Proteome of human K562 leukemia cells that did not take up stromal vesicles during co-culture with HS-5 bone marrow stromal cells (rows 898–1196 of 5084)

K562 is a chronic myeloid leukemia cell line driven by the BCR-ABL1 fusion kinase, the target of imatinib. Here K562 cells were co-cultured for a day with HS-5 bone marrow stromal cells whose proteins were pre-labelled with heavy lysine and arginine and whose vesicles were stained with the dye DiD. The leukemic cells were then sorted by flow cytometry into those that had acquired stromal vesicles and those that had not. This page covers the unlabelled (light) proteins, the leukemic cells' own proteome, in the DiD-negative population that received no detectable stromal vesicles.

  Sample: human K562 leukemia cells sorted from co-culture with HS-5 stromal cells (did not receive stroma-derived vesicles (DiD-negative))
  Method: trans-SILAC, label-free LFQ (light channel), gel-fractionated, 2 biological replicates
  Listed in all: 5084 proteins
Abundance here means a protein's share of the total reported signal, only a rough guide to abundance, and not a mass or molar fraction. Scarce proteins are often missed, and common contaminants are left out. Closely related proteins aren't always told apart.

ATXN10 (Ataxin-10): 0.019%; DAP3 (Small ribosomal subunit protein mS29): 0.019%; FDXR (NADPH:adrenodoxin oxidoreductase, mitochondrial): 0.019%; TRMT10C (tRNA methyltransferase 10 homolog C): 0.019%; CYB5B (Cytochrome b5 type B): 0.019%; ATP5PD (ATP synthase peripheral stalk subunit d, mitochondrial): 0.019%; MOV10 (Helicase MOV-10): 0.019%; RNF213 (E3 ubiquitin-protein ligase RNF213): 0.019%; CYC1 (Cytochrome c1, heme protein, mitochondrial): 0.019%; AFG2A (ATPase family gene 2 protein homolog A): 0.019%; PARK7 (Parkinson disease protein 7): 0.019%; HERC2 (E3 ubiquitin-protein ligase HERC2): 0.019%.
HMBS (Porphobilinogen deaminase): 0.019%; SLC25A11 (Mitochondrial 2-oxoglutarate/malate carrier protein): 0.019%; NLN (Neurolysin, mitochondrial): 0.019%; ERH (Enhancer of rudimentary homolog): 0.019%; PGAM5 (Serine/threonine-protein phosphatase PGAM5, mitochondrial): 0.019%; CCDC47 (PAT complex subunit CCDC47): 0.019%; GSTK1 (Glutathione S-transferase kappa 1): 0.018%; RHOT2 (Mitochondrial Rho GTPase 2): 0.018%; CISD1 (CDGSH iron-sulfur domain-containing protein 1): 0.018%; SRSF2 (Serine/arginine-rich splicing factor 2): 0.018%; GALNT2 (Polypeptide N-acetylgalactosaminyltransferase 2): 0.018%; TFB2M (Dimethyladenosine transferase 2, mitochondrial): 0.018%.
POLD1 (DNA polymerase delta catalytic subunit): 0.018%; HSPB1 (Heat shock protein beta-1): 0.018%; DECR1 (2,4-dienoyl-CoA reductase [(3E)-enoyl-CoA-producing], mitochondrial): 0.018%; EIF4A2 (Eukaryotic initiation factor 4A-II): 0.018%; RPL7L1 (Ribosomal protein uL30-like): 0.018%; ATP2B4 (Plasma membrane calcium-transporting ATPase 4): 0.018%; TMEM165 (Putative divalent cation/proton antiporter TMEM165): 0.018%; RPS12 (Small ribosomal subunit protein eS12): 0.018%; TRPV2 (Transient receptor potential cation channel subfamily V member 2): 0.018%; CARM1 (Histone-arginine methyltransferase CARM1): 0.018%; CUL3 (Cullin-3): 0.018%; CISD2 (CDGSH iron-sulfur domain-containing protein 2): 0.018%.
NQO1 (NAD(P)H dehydrogenase [quinone] 1): 0.018%; EIF2B3 (Translation initiation factor eIF2B subunit gamma): 0.018%; DIMT1 (Dimethyladenosine transferase): 0.018%; SMARCD2 (SWI/SNF-related matrix-associated actin-dependent regulator of chromatin subfamily D member 2): 0.018%; TRIP13 (Pachytene checkpoint protein 2 homolog): 0.018%; GLO1 (Lactoylglutathione lyase): 0.018%; SUPT6H (Transcription elongation factor SPT6): 0.018%; DNAAF5 (Dynein axonemal assembly factor 5): 0.018%; KDM1A (Lysine-specific histone demethylase 1A): 0.018%; ADSL (Adenylosuccinate lyase): 0.018%; TSR1 (Pre-rRNA-processing protein TSR1 homolog): 0.018%; MFN2 (Mitofusin-2): 0.018%.
HSD17B11 (Estradiol 17-beta-dehydrogenase 11): 0.018%; POLR2A (DNA-directed RNA polymerase II subunit RPB1): 0.018%; STXBP2 (Syntaxin-binding protein 2): 0.018%; EIF6 (Eukaryotic translation initiation factor 6): 0.018%; WDR3 (WD repeat-containing protein 3): 0.018%; OGT (UDP-N-acetylglucosamine--peptide N-acetylglucosaminyltransferase 110 kDa subunit): 0.018%; CLPTM1L (Lipid scramblase CLPTM1L): 0.018%; TMX1 (Thioredoxin-related transmembrane protein 1): 0.018%; STAG2 (Cohesin subunit SA-2): 0.018%; ZC3HAV1 (Zinc finger CCCH-type antiviral protein 1): 0.017%; RAC1 (Ras-related C3 botulinum toxin substrate 1): 0.017%; NAA10 (N-alpha-acetyltransferase 10): 0.017%.
NDUFA9 (NADH dehydrogenase [ubiquinone] 1 alpha subcomplex subunit 9, mitochondrial): 0.017%; S100A11 (Protein S100-A11): 0.017%; ALDH9A1 (4-trimethylaminobutyraldehyde dehydrogenase): 0.017%; BROX (BRO1 domain-containing protein BROX): 0.017%; FDFT1 (Squalene synthase): 0.017%; MED23 (Mediator of RNA polymerase II transcription subunit 23): 0.017%; CPT2 (Carnitine O-palmitoyltransferase 2, mitochondrial): 0.017%; GNPAT (Dihydroxyacetone phosphate acyltransferase): 0.017%; AAAS (Aladin): 0.017%; PDHA1 (Pyruvate dehydrogenase E1 component subunit alpha, somatic form, mitochondrial): 0.017%; NOC3L (Nucleolar complex protein 3 homolog): 0.017%; EIF2B4 (Translation initiation factor eIF2B subunit delta): 0.017%.
CHORDC1 (Cysteine and histidine-rich domain-containing protein 1): 0.017%; LARS2 (Leucine--tRNA ligase, mitochondrial): 0.017%; RPS15 (Small ribosomal subunit protein uS19): 0.017%; CHD1 (Chromodomain-helicase-DNA-binding protein 1): 0.017%; ETFB (Electron transfer flavoprotein subunit beta): 0.017%; DIS3 (Exosome complex exonuclease RRP44): 0.017%; U2AF1/U2AF1L4 (Splicing factor U2AF 35 kDa subunit): 0.017%; ERMP1 (Endoplasmic reticulum metallopeptidase 1): 0.017%; PRAME (Melanoma antigen preferentially expressed in tumors): 0.017%; GRHPR (Glyoxylate reductase/hydroxypyruvate reductase): 0.017%; PPP2R5D (Serine/threonine-protein phosphatase 2A 56 kDa regulatory subunit delta isoform): 0.017%; RANGAP1 (Ran GTPase-activating protein 1): 0.017%.
EIF2A (Eukaryotic translation initiation factor 2A): 0.017%; COPS3 (COP9 signalosome complex subunit 3): 0.017%; RANBP1 (Ran-specific GTPase-activating protein): 0.017%; ARF4 (ADP-ribosylation factor 4): 0.017%; SUPT5H (Transcription elongation factor SPT5): 0.017%; TCERG1 (Transcription elongation regulator 1): 0.017%; MON2 (Protein MON2 homolog): 0.017%; RBM12 (RNA-binding protein 12): 0.017%; PIGT (GPI-anchor transamidase component PIGT): 0.017%; NSDHL (Sterol-4-alpha-carboxylate 3-dehydrogenase, decarboxylating): 0.017%; HBS1L (HBS1-like protein): 0.017%; CD47 (Leukocyte surface antigen CD47): 0.017%.
CORO1C (Coronin-1C): 0.017%; RBBP7 (Histone-binding protein RBBP7): 0.017%; SRSF1 (Serine/arginine-rich splicing factor 1): 0.017%; TBL3 (Transducin beta-like protein 3): 0.016%; PCYOX1 (Prenylcysteine oxidase 1): 0.016%; VPS29 (Vacuolar protein sorting-associated protein 29): 0.016%; SLC38A5 (Sodium-coupled neutral amino acid transporter 5): 0.016%; UGP2 (UTP--glucose-1-phosphate uridylyltransferase): 0.016%; MYO1D (Unconventional myosin-Id): 0.016%; HNRNPAB (Heterogeneous nuclear ribonucleoprotein A/B): 0.016%; ALDH1B1 (Aldehyde dehydrogenase X, mitochondrial): 0.016%; CD63 (CD63 antigen): 0.016%.
PPIL2 (RING-type E3 ubiquitin-protein ligase PPIL2): 0.016%; THUMPD1 (THUMP domain-containing protein 1): 0.016%; DTYMK (Thymidylate kinase): 0.016%; DDX18 (ATP-dependent RNA helicase DDX18): 0.016%; ITGB1 (Integrin beta-1): 0.016%; MACROH2A1 (Core histone macro-H2A.1): 0.016%; PRKAR2B (cAMP-dependent protein kinase type II-beta regulatory subunit): 0.016%; SPN (Leukosialin): 0.016%; DDX19A (ATP-dependent RNA helicase DDX19A): 0.016%; ADAR (Double-stranded RNA-specific adenosine deaminase): 0.016%; PICALM (Phosphatidylinositol-binding clathrin assembly protein): 0.016%; ANXA6 (Annexin A6): 0.016%.
TTI1 (TELO2-interacting protein 1 homolog): 0.016%; CDK5RAP3 (CDK5 regulatory subunit-associated protein 3): 0.016%; COPE (Coatomer subunit epsilon): 0.016%; OCIAD1 (OCIA domain-containing protein 1): 0.016%; TWF2 (Twinfilin-2): 0.016%; YME1L1 (ATP-dependent zinc metalloprotease YME1L1): 0.016%; HSPA4L (Heat shock 70 kDa protein 4L): 0.016%; CALM3/CALM2/CALM1 (Calmodulin-3): 0.016%; EMD (Emerin): 0.016%; PTBP3 (Polypyrimidine tract-binding protein 3): 0.016%; NELFB (Negative elongation factor B): 0.016%; PSMG1 (Proteasome assembly chaperone 1): 0.016%.
LAS1L (Ribosomal biogenesis protein LAS1L): 0.016%; JUP (Junction plakoglobin): 0.016%; PDS5B (Sister chromatid cohesion protein PDS5 homolog B): 0.016%; ARHGDIA (Rho GDP-dissociation inhibitor 1): 0.016%; MPDU1 (Mannose-P-dolichol utilization defect 1 protein): 0.016%; ERP44 (Endoplasmic reticulum resident protein 44): 0.016%; RHOG (Rho-related GTP-binding protein RhoG): 0.016%; UTP15 (U3 small nucleolar RNA-associated protein 15 homolog): 0.015%; CTNNBL1 (Beta-catenin-like protein 1): 0.015%; GRB2 (Growth factor receptor-bound protein 2): 0.015%; SLC35B2 (Adenosine 3'-phospho 5'-phosphosulfate transporter 1): 0.015%; SNRNP70 (U1 small nuclear ribonucleoprotein 70 kDa): 0.015%.
SMC2 (Structural maintenance of chromosomes protein 2): 0.015%; CDK11B (Cyclin-dependent kinase 11B): 0.015%; NMD3 (60S ribosomal export protein NMD3): 0.015%; CSNK2A2 (Casein kinase II subunit alpha'): 0.015%; TOMM5 (Mitochondrial import receptor subunit TOM5 homolog): 0.015%; PYCR2 (Pyrroline-5-carboxylate reductase 2): 0.015%; EIF3K (Eukaryotic translation initiation factor 3 subunit K): 0.015%; ZW10 (Centromere/kinetochore protein zw10 homolog): 0.015%; PSPC1 (Paraspeckle component 1): 0.015%; SCAMP3 (Secretory carrier-associated membrane protein 3): 0.015%; ARPC3 (Actin-related protein 2/3 complex subunit 3): 0.015%; DHCR7 (7-dehydrocholesterol reductase): 0.015%.
UTP18 (U3 small nucleolar RNA-associated protein 18 homolog): 0.015%; EEF1E1 (Eukaryotic translation elongation factor 1 epsilon-1): 0.015%; GNL3 (Guanine nucleotide-binding protein-like 3): 0.015%; TCAF1 (TRPM8 channel-associated factor 1): 0.015%; SNRPE (Small nuclear ribonucleoprotein E): 0.015%; PITRM1 (Presequence protease, mitochondrial): 0.015%; FTSJ3 (pre-rRNA 2'-O-ribose RNA methyltransferase FTSJ3): 0.015%; CBS (Cystathionine beta-synthase): 0.015%; CAB39 (Calcium-binding protein 39): 0.015%; VIRMA (Protein virilizer homolog): 0.015%; AP3B1 (AP-3 complex subunit beta-1): 0.015%; ADI1 (Acireductone dioxygenase): 0.015%.
DDX27 (Probable ATP-dependent RNA helicase DDX27): 0.015%; FUBP3 (Far upstream element-binding protein 3): 0.015%; ECHS1 (Enoyl-CoA hydratase, mitochondrial): 0.015%; KIF2C (Kinesin-like protein KIF2C): 0.015%; PPAT (Amidophosphoribosyltransferase): 0.015%; RAB8A (Ras-related protein Rab-8A): 0.015%; HNRNPUL2 (Heterogeneous nuclear ribonucleoprotein U-like protein 2): 0.015%; MAPK14 (Mitogen-activated protein kinase 14): 0.015%; UBE2K (Ubiquitin-conjugating enzyme E2 K): 0.015%; CERS2 (Ceramide synthase 2): 0.015%; PTCD1 (Pentatricopeptide repeat-containing protein 1, mitochondrial): 0.014%; STAT1 (Signal transducer and activator of transcription 1-alpha/beta): 0.014%.
SRPK1 (SRSF protein kinase 1): 0.014%; NDC1 (Nucleoporin NDC1): 0.014%; DDX52 (Probable ATP-dependent RNA helicase DDX52): 0.014%; MLEC (Malectin): 0.014%; ABCF3 (ATP-binding cassette sub-family F member 3): 0.014%; CAPZB (F-actin-capping protein subunit beta): 0.014%; KEAP1 (Kelch-like ECH-associated protein 1): 0.014%; ALYREF (Aly/REF export factor): 0.014%; AGO2 (Protein argonaute-2): 0.014%; CSTF1 (Cleavage stimulation factor subunit 1): 0.014%; BANF1 (Barrier-to-autointegration factor): 0.014%; CUL4B (Cullin-4B): 0.014%.
EFHD2 (EF-hand domain-containing protein D2): 0.014%; BMS1 (Ribosome biogenesis protein BMS1 homolog): 0.014%; SNRNP40 (U5 small nuclear ribonucleoprotein 40 kDa protein): 0.014%; ACADM (Medium-chain specific acyl-CoA dehydrogenase, mitochondrial): 0.014%; DDX54 (ATP-dependent RNA helicase DDX54): 0.014%; GPS1 (COP9 signalosome complex subunit 1): 0.014%; HEXA (Beta-hexosaminidase subunit alpha): 0.014%; ALDH4A1 (Delta-1-pyrroline-5-carboxylate dehydrogenase, mitochondrial): 0.014%; TUBGCP2 (Gamma-tubulin complex component 2): 0.014%; ALDH2 (Aldehyde dehydrogenase, mitochondrial): 0.014%; NOB1 (RNA-binding protein NOB1): 0.014%; SNRPB/SNRPN (Small nuclear ribonucleoprotein-associated proteins B and B'): 0.014%.
SLC25A24 (Mitochondrial adenyl nucleotide antiporter SLC25A24): 0.014%; UCK2 (Uridine-cytidine kinase 2): 0.014%; SCD (Stearoyl-CoA desaturase): 0.014%; ECI2 (Enoyl-CoA delta isomerase 2): 0.014%; PELP1 (Proline-, glutamic acid- and leucine-rich protein 1): 0.014%; ALDH16A1 (Aldehyde dehydrogenase family 16 member A1): 0.014%; RINT1 (RAD50-interacting protein 1): 0.014%; ST13/ST13P5/ST13P4 (Hsc70-interacting protein): 0.014%; DDX56 (Probable ATP-dependent RNA helicase DDX56): 0.014%; SACS (Sacsin): 0.014%; CDC23 (Cell division cycle protein 23 homolog): 0.014%; PDHB (Pyruvate dehydrogenase E1 component subunit beta, mitochondrial): 0.014%.
PUM1 (Pumilio homolog 1): 0.014%; RRM2 (Ribonucleoside-diphosphate reductase subunit M2): 0.014%; HNRNPUL1 (Heterogeneous nuclear ribonucleoprotein U-like protein 1): 0.014%; PC (Pyruvate carboxylase, mitochondrial): 0.014%; C1QBP (Complement component 1 Q subcomponent-binding protein, mitochondrial): 0.014%; AP2S1 (AP-2 complex subunit sigma): 0.014%; DYNC1LI1 (Cytoplasmic dynein 1 light intermediate chain 1): 0.014%; KHDRBS1 (KH domain-containing, RNA-binding, signal transduction-associated protein 1): 0.014%; TMX2 (Thioredoxin-related transmembrane protein 2): 0.014%; PAFAH1B3 (Platelet-activating factor acetylhydrolase IB subunit alpha1): 0.014%; PRKCB (Protein kinase C beta type): 0.013%; INTS11 (Integrator complex subunit 11): 0.013%.
CPSF1 (Cleavage and polyadenylation specificity factor subunit 1): 0.013%; ELOB (Elongin-B): 0.013%; SNX3 (Sorting nexin-3): 0.013%; HSD17B12 (Very-long-chain 3-oxoacyl-CoA reductase): 0.013%; CAPN2 (Calpain-2 catalytic subunit): 0.013%; NDUFS3 (NADH dehydrogenase [ubiquinone] iron-sulfur protein 3, mitochondrial): 0.013%; NDUFA6 (NADH dehydrogenase [ubiquinone] 1 alpha subcomplex subunit 6): 0.013%; AARS2 (Alanine--tRNA ligase, mitochondrial): 0.013%; MRPL37 (Large ribosomal subunit protein mL37): 0.013%; CDC123 (Translation initiation factor eIF2 assembly protein): 0.013%; PDGFRB (Platelet-derived growth factor receptor beta): 0.013%; ECH1 (Delta(3,5)-Delta(2,4)-dienoyl-CoA isomerase, mitochondrial): 0.013%.
LAMP1 (Lysosome-associated membrane glycoprotein 1): 0.013%; SEH1L (Nucleoporin SEH1): 0.013%; RFC3 (Replication factor C subunit 3): 0.013%; FADS1 (Acyl-CoA (8-3)-desaturase): 0.013%; ADSS2 (Adenylosuccinate synthetase isozyme 2): 0.013%; EIF2B2 (Translation initiation factor eIF2B subunit beta): 0.013%; COTL1 (Coactosin-like protein): 0.013%; PLK1 (Serine/threonine-protein kinase PLK1): 0.013%; TIMM23/TIMM23B (Mitochondrial import inner membrane translocase subunit Tim23): 0.013%; MTPN (Myotrophin): 0.013%; PSME3 (Proteasome activator complex subunit 3): 0.013%; STRBP (Spermatid perinuclear RNA-binding protein): 0.013%.
CTSC (Dipeptidyl peptidase 1): 0.013%; OSBPL8 (Oxysterol-binding protein-related protein 8): 0.013%; SRP9 (Signal recognition particle 9 kDa protein): 0.013%; SEC22B (Vesicle-trafficking protein SEC22b): 0.013%; AMPD2 (AMP deaminase 2): 0.013%; MIA3 (Transport and Golgi organization protein 1 homolog): 0.013%; ELOC (Elongin-C): 0.013%; GYG1 (Glycogenin-1): 0.013%; ATP6AP1 (V-type proton ATPase subunit S1): 0.013%; PTPA (Serine/threonine-protein phosphatase 2A activator): 0.013%; RFC4 (Replication factor C subunit 4): 0.013%; UBE4A (Ubiquitin conjugation factor E4 A): 0.013%.
NAA50 (N-alpha-acetyltransferase 50): 0.013%; LMNB2 (Lamin-B2): 0.013%; LSS (Lanosterol synthase): 0.013%; AP1B1 (AP-1 complex subunit beta-1): 0.012%; NT5DC2 (5'-nucleotidase domain-containing protein 2): 0.012%; SLC29A1 (Equilibrative nucleoside transporter 1): 0.012%; EEF1D (Elongation factor 1-delta): 0.012%; TYMS (Thymidylate synthase): 0.012%; BZW2 (eIF5-mimic protein 1): 0.012%; RAE1 (mRNA export factor RAE1): 0.012%; RBM14 (RNA-binding protein 14): 0.012%; RPS6KA3 (Ribosomal protein S6 kinase alpha-3): 0.012%.
ATP6V1H (V-type proton ATPase subunit H): 0.012%; SCP2 (Sterol carrier protein 2): 0.012%; RSU1 (Ras suppressor protein 1): 0.012%; CTSB (Cathepsin B): 0.012%; PPAN (Suppressor of SWI4 1 homolog): 0.012%; SEPTIN7 (Septin-7): 0.012%; RRP1 (Ribosomal RNA processing protein 1 homolog A): 0.012%; UQCRFS1/UQCRFS1P1 (Cytochrome b-c1 complex subunit Rieske, mitochondrial): 0.012%; SLC7A5 (Large neutral amino acids transporter small subunit 1): 0.012%; PRKACA/PRKACB (cAMP-dependent protein kinase catalytic subunit alpha): 0.012%; H1-4 (Histone H1.4): 0.012%; MRPS2 (Small ribosomal subunit protein uS2m): 0.012%.
CSTF3 (Cleavage stimulation factor subunit 3): 0.012%; WDR77 (Methylosome protein WDR77): 0.012%; EBP (3-beta-hydroxysteroid-Delta(8),Delta(7)-isomerase): 0.012%; SRRT (Serrate RNA effector molecule homolog): 0.012%; SDHB (Succinate dehydrogenase [ubiquinone] iron-sulfur subunit, mitochondrial): 0.012%; PPM1G (Protein phosphatase 1G): 0.012%; RAB35 (Ras-related protein Rab-35): 0.012%; SF3B5 (Splicing factor 3B subunit 5): 0.012%; ACO1 (Cytoplasmic aconitate hydratase): 0.012%; PAK1IP1 (p21-activated protein kinase-interacting protein 1): 0.012%; A0A1W2PNV4 (Actin-related protein 2/3 complex subunit 1A): 0.012%.